Title: iolG (Inositol 2-dehydrogenase), Klebsiella pneumoniae [A6THJ2]

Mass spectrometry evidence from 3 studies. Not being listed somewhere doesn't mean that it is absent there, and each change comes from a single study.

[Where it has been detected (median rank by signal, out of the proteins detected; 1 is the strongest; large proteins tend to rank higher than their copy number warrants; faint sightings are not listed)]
cultured cells | #230 of 1700 (3 studies, 79 to 500)

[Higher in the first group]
human serum vs RPMI 1640 medium (2 h) — Klebsiella pneumoniae strain 03-311-0071 bacterial cultures — 4.7× (n=6)
human serum vs RPMI 1640 medium (2 h) — Klebsiella pneumoniae strain AJ055 bacterial cultures — 6.9× (n=6)
PaDBS1R1 (5.8 µmol/L) vs untreated, in sensitive strain — PaDBS1R1-sensitive Klebsiella pneumoniae grown in LB medium — 1.7× (n=3)

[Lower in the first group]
resistant vs sensitive strain, both grown with 5.8 µmol/L PaDBS1R1 — PaDBS1R1-resistant Klebsiella pneumoniae grown in LB medium vs PaDBS1R1-sensitive Klebsiella pneumoniae grown in LB medium — 1.9× (n=3)